Arabidopsis thaliana (thale cress) hypothetical protein (At4g14930)

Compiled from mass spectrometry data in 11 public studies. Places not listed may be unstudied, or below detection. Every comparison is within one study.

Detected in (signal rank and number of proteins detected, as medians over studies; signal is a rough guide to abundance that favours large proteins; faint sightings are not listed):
cultured cells: rank 1900 of 4700 (2 studies, 1000 to 2800)
seedling: rank 2300 of 4700 (5 studies, 1300 to 3700)
leaf: rank 2000 of 3300 (2 studies, 1800 to 2300)
leaf epidermis: rank 2600 of 3700 (1 study)

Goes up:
carbon starvation vs control with carbon — Arabidopsis thaliana Col-0 plants — 1.9× (n=4)
nitrogen starvation vs control with nitrogen — Arabidopsis thaliana Col-0 plants — 1.7× (n=4)
carbon starvation vs control with carbon, in atg5 knockout — Arabidopsis thaliana plants — 1.7× (n=4)
nitrogen starvation vs control with nitrogen, in atg5 knockout — Arabidopsis thaliana plants — 1.7× (n=4); this study has 3 more such comparisons